Effect of growth at 37 °C versus 30 °C on metabolites of atg3 null Saccharomyces cerevisiae

Yeast lacking Atg3, the conjugating enzyme that lipidates Atg8 and is essential for autophagosome formation, were grown on respiratory glycerol–ethanol medium at 30 °C or 37 °C. Because all autophagy, including mitophagy, is blocked in this mutant, it shows how cells respond to mild heat stress without any autophagic recycling. Metabolites were measured by gas chromatography–mass spectrometry.

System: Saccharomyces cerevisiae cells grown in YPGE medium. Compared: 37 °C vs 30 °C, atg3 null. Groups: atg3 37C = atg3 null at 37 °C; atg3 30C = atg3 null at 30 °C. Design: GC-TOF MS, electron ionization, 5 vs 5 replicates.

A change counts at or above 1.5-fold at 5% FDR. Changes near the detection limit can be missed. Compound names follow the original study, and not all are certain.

Of 129 compounds tested, 2 were higher and 1 lower in “atg3 37C” than in “atg3 30C”.

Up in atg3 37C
name	factor	q
2-Hydroxyglutaric acid	2.3-fold	0.04
myo-Inositol	1.7-fold	0.03

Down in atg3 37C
compound	factor	q
Orotic acid	5.5-fold	0.01

As in wild-type cells, orotic acid drops sharply at the higher temperature and 2-hydroxyglutaric acid increases. myo-Inositol, a precursor of phosphatidylinositol and inositol-containing membrane lipids, also goes up.